tko Small ribosomal subunit protein uS12m in Drosophila melanogaster

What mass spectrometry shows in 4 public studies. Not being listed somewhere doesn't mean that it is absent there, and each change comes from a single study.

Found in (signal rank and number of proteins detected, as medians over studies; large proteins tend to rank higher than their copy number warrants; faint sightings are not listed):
  prepupa	rank 2900 of 6900 (1 study)
  testis	rank 3800 of 5700 (1 study)

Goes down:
  P. entomophila infection (16 h) vs uninfected [dissected guts of adult male Drosophila melanogaster]: 1.6× (n=5)
  P. entomophila infection (16 h) vs uninfected [dissected guts of adult female Drosophila melanogaster]: 1.6× (n=5)

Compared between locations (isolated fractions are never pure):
  jump muscle vs flight muscle [Drosophila melanogaster]: 5× lower (n=2)